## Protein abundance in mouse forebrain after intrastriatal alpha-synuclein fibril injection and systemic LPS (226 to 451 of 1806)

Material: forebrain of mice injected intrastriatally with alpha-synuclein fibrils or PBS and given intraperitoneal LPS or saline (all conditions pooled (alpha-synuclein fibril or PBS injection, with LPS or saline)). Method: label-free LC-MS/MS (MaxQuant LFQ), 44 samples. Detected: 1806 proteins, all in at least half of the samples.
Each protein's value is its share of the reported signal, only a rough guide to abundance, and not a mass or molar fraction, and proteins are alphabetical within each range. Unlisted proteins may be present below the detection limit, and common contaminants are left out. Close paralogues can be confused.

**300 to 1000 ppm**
Gene	Description
Aak1	AP2-associated protein kinase 1
Acly	ATP-citrate synthase
Actn4	Alpha-actinin-4
Actr2	Actin-related protein 2
Actr3	Actin-related protein 3
Add2	Beta-adducin
Ahcyl1	S-adenosylhomocysteine hydrolase-like protein 1
Akap5	A-kinase anchor protein 5
Aldh1l1	Cytosolic 10-formyltetrahydrofolate dehydrogenase
Anxa5	Annexin A5
Ap2a2	AP-2 complex subunit alpha-2
Apoe	Apolipoprotein E
Arpc4	Actin-related protein 2/3 complex subunit 4
Asrgl1	Isoaspartyl peptidase/L-asparaginase
Atp5f1d	ATP synthase F(1) complex subunit delta, mitochondrial
Atp5pd	ATP synthase peripheral stalk subunit d, mitochondrial
Atp6v0d1	V-type proton ATPase subunit d 1
Atp6v1c1	V-type proton ATPase subunit C 1
Atp6v1d	V-type proton ATPase subunit D
Atp6v1h	V-type proton ATPase subunit H
Bcan	Brevican core protein
Bsn	Protein bassoon
Cadm2	Cell adhesion molecule 2
Cadm3	Cell adhesion molecule 3
Cadps	Calcium-dependent secretion activator 1
Calr	Calreticulin
Camkv	CaM kinase-like vesicle-associated protein
Cand1	Cullin-associated NEDD8-dissociated protein 1
Cap2	Adenylyl cyclase-associated protein 2
Capzb	F-actin-capping protein subunit beta
Cct3	T-complex protein 1 subunit gamma
Cct4	T-complex protein 1 subunit delta
Cct5	T-complex protein 1 subunit epsilon
Cct6a	T-complex protein 1 subunit zeta
Cct8	T-complex protein 1 subunit theta
Cend1	Cell cycle exit and neuronal differentiation protein 1
Cltb	Clathrin light chain B
Cmpk1	UMP-CMP kinase
Cnrip1	CB1 cannabinoid receptor-interacting protein 1
Coro1c	Coronin-1C
Cox4i1	Cytochrome c oxidase subunit 4 isoform 1, mitochondrial
Cox5a	Cytochrome c oxidase subunit 5A, mitochondrial
Cplx1	Complexin-1
Cplx2	Complexin-2
Crym	Ketimine reductase mu-crystallin
Csrp1	Cysteine and glycine-rich protein 1
Cttn	Src substrate cortactin
Dclk1	Serine/threonine-protein kinase DCLK1
Dctn1	Dynactin subunit 1
Dctn2	Dynactin subunit 2
Ddah1	N(G),N(G)-dimethylarginine dimethylaminohydrolase 1
Ddt	D-dopachrome decarboxylase
Dstn	Destrin
Dynll2	Dynein light chain 2, cytoplasmic
Echs1	Enoyl-CoA hydratase, mitochondrial
Eif5a/Eif5a2	Eukaryotic translation initiation factor 5A-1
Epb41l1	Band 4.1-like protein 1
Etfa	Electron transfer flavoprotein subunit alpha, mitochondrial
Fabp5	Fatty acid-binding protein 5
Fth1	Ferritin heavy chain
Glo1	Lactoylglutathione lyase
Gmfb	Glia maturation factor beta
Gpd2	Glycerol-3-phosphate dehydrogenase, mitochondrial
H3-5/H3-3a	Histone H3.3C
Hmgb1	High mobility group protein B1
Hnrnpa1	Heterogeneous nuclear ribonucleoprotein A1
Hnrnpd	Heterogeneous nuclear ribonucleoprotein D0
Hnrnpu	Heterogeneous nuclear ribonucleoprotein U
Hsp90b1	Endoplasmin
Hspa4l	Heat shock 70 kDa protein 4L
Idh3g	Isocitrate dehydrogenase [NAD] subunit gamma 1, mitochondrial
Igsf8	Immunoglobulin superfamily member 8
Lasp1	LIM and SH3 domain protein 1
Lsamp	Limbic system-associated membrane protein
Map2k1	Dual specificity mitogen-activated protein kinase kinase 1
Mapk1	Mitogen-activated protein kinase 1
Mapre3	Microtubule-associated protein RP/EB family member 3
Marcks	Myristoylated alanine-rich C-kinase substrate
Mtpn	Myotrophin
Myl6	Myosin light polypeptide 6
Myo5a	Unconventional myosin-Va
Napg	Gamma-soluble NSF attachment protein
Ncdn	Neurochondrin
Ndrg2	Protein NDRG2
Npepps	Puromycin-sensitive aminopeptidase
Nrcam	Neuronal cell adhesion molecule
Nrgn	Neurogranin
Ogdh	2-oxoglutarate dehydrogenase complex component E1
Otub1	Ubiquitin thioesterase OTUB1
Oxct1	Succinyl-CoA:3-ketoacid coenzyme A transferase 1, mitochondrial
Oxr1	Oxidation resistance protein 1
Pafah1b2	Platelet-activating factor acetylhydrolase IB subunit alpha2
Pc	Pyruvate carboxylase, mitochondrial
Pcbp1	Poly(rC)-binding protein 1
Pcmt1	Protein-L-isoaspartate(D-aspartate) O-methyltransferase
Pcsk1n	ProSAAS
Phf24	PHD finger protein 24
Phgdh	D-3-phosphoglycerate dehydrogenase
Pitpna	Phosphatidylinositol transfer protein alpha isoform
Plcb1	1-phosphatidylinositol 4,5-bisphosphate phosphodiesterase beta-1
Plec	Plectin
Ppp1r1b	Protein phosphatase 1 regulatory subunit 1B
Prdx3	Thioredoxin-dependent peroxide reductase, mitochondrial
Prkar2b	cAMP-dependent protein kinase type II-beta regulatory subunit
Prkcg	Protein kinase C gamma type
Prrt2	Proline-rich transmembrane protein 2
Psd3	PH and SEC7 domain-containing protein 3
Psma7	Proteasome subunit alpha type-7
Ptprz1	Receptor-type tyrosine-protein phosphatase zeta
Pura	Transcriptional activator protein Pur-alpha
Qdpr	Dihydropteridine reductase
Rab14	Ras-related protein Rab-14
Ran	GTP-binding nuclear protein Ran
Rph3a	Rabphilin-3A
Rplp2	Large ribosomal subunit protein P2
Rps25	Small ribosomal subunit protein eS25
Rpsa	Small ribosomal subunit protein uS2
Rtn3	Reticulon-3
Rtn4	Reticulon-4
Scrn1	Secernin-1
Sdha	Succinate dehydrogenase [ubiquinone] flavoprotein subunit, mitochondrial
Septin6	Septin-6
Septin8	Septin-8
Serpina3k	Serine (or cysteine) peptidase inhibitor, clade A, member 3K
Sfpq	Splicing factor, proline- and glutamine-rich
Sh3glb2	Endophilin-B2
Slc12a5	Solute carrier family 12 member 5
Slc3a2	Amino acid transporter heavy chain SLC3A2
Slc6a1	Sodium- and chloride-dependent GABA transporter 1
Slc8a2	Sodium/calcium exchanger 2
Srcin1	SRC kinase signaling inhibitor 1
St13	Hsc70-interacting protein
Stmn1	Stathmin
Sv2a	Synaptic vesicle glycoprotein 2A
Taldo1	Transaldolase
Tcp1	T-complex protein 1 subunit alpha
Tf	Serotransferrin
Tmod2	Tropomodulin-2
Tmsb10	Thymosin beta-10
Tpm1	Tropomyosin 1, alpha
Tpt1	Translationally-controlled tumor protein
Ube2n	Ubiquitin-conjugating enzyme E2 N
Uqcrc1	Cytochrome b-c1 complex subunit 1, mitochondrial
Uqcrc2	Cytochrome b-c1 complex subunit 2, mitochondrial
Vdac2	Non-selective voltage-gated ion channel VDAC2
Vsnl1	Visinin-like protein 1

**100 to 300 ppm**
Gene name	Description
Actr1b	Beta-centractin
Akr1a1	Aldo-keto reductase family 1 member A1
Aldh2	Aldehyde dehydrogenase, mitochondrial
Anxa6	Annexin A6
Arf3/Arf1/Arf2	ADP-ribosylation factor 3
Arpc1a	Actin-related protein 2/3 complex subunit 1A
Arpc2	Actin-related protein 2/3 complex subunit 2
Atp5f1c	ATP synthase F(1) complex subunit gamma, mitochondrial
Atp5me	ATP synthase F(0) complex subunit e, mitochondrial
Atp6v1f	V-type proton ATPase subunit F
Baiap2	BAR/IMD domain-containing adapter protein 2
C1qbp	Complement component 1 Q subcomponent-binding protein, mitochondrial
Calb1	Calbindin
Cct7	T-complex protein 1 subunit eta
Cotl1	Coactosin-like protein
Cox6c	Cytochrome c oxidase subunit 6C
Crip2	Cysteine-rich protein 2
Cyfip2	Cytoplasmic FMR1-interacting protein 2
Dlst	Dihydrolipoyllysine-residue succinyltransferase component of 2-oxoglutarate dehydrogenase complex, mitochondrial
Dnajc6	Auxilin
Dync1li1	Cytoplasmic dynein 1 light intermediate chain 1
Eef1g	Elongation factor 1-gamma
Eif4a1	Eukaryotic initiation factor 4A-I
Eif4h	Eukaryotic translation initiation factor 4H
Etfb	Electron transfer flavoprotein subunit beta
Fabp3	Fatty acid-binding protein, heart
Fasn	Fatty acid synthase
Gfap	Glial fibrillary acidic protein
Gphn	Gephyrin
Gprin1	G protein-regulated inducer of neurite outgrowth 1
Hnrnph1	Heterogeneous nuclear ribonucleoprotein H
Hpca	Neuron-specific calcium-binding protein hippocalcin
Icam5	Intercellular adhesion molecule 5
Kpnb1	Importin subunit beta-1
Lin7a	Protein lin-7 homolog A
Map4	Microtubule-associated protein 4
Mpp2	MAGUK p55 subfamily member 2
Ncan	Neurocan core protein
Nedd8	Ubiquitin-like protein NEDD8
Negr1	Neuronal growth regulator 1
Nherf1	Na(+)/H(+) exchange regulatory cofactor NHE-RF1
Nono	Non-POU domain-containing octamer-binding protein
Nsfl1c	NSFL1 cofactor p47
Ntm	Neurotrimin
Opa1	Dynamin-like GTPase OPA1, mitochondrial
Opcml	Opioid binding protein/cell adhesion molecule-like
P4hb	Protein disulfide-isomerase
Pabpc1	Polyadenylate-binding protein 1
Palm	Paralemmin-1
Pcbp2	Poly(rC)-binding protein 2
Pdxp	Chronophin
Pgm1	Phosphoglucomutase-1
Phyhip	Phytanoyl-CoA hydroxylase-interacting protein
Pin1	Peptidyl-prolyl cis-trans isomerase NIMA-interacting 1
Plp1	Myelin proteolipid protein
Ppa1	Inorganic pyrophosphatase
Ppid	Peptidyl-prolyl cis-trans isomerase D
Ppp1r7	Protein phosphatase 1 regulatory subunit 7
Prkcb	Protein kinase C beta type
Psat1	Phosphoserine aminotransferase
Psma1	Proteasome subunit alpha type-1
Psma5	Proteasome subunit alpha type-5
Rab10	Ras-related protein Rab-10
Rab1a	Ras-related protein Rab-1A
Rab2a/Rab2b	Ras-related protein Rab-2A
Rab7a	Ras-related protein Rab-7a
Rap1gds1	Rap1 GTPase-GDP dissociation stimulator 1
Rhoa	Transforming protein RhoA
Rps27a/Uba52/Ubb/…	Ubiquitin-ribosomal protein eS31 fusion protein
Scamp1	Secretory carrier-associated membrane protein 1
Sh3bgrl3	SH3 domain-binding glutamic acid-rich-like protein 3
Slc1a3	Excitatory amino acid transporter 1
Slc25a12	Electrogenic aspartate/glutamate antiporter SLC25A12, mitochondrial
Slc25a3	Solute carrier family 25 member 3
Slc25a5	ADP/ATP translocase 2
Slc6a11	Sodium- and chloride-dependent GABA transporter 3
Synpo	Synaptopodin
Syp	Synaptophysin
Ube2v1	Ubiquitin-conjugating enzyme E2 variant 1
Wasf1	Actin-binding protein WASF1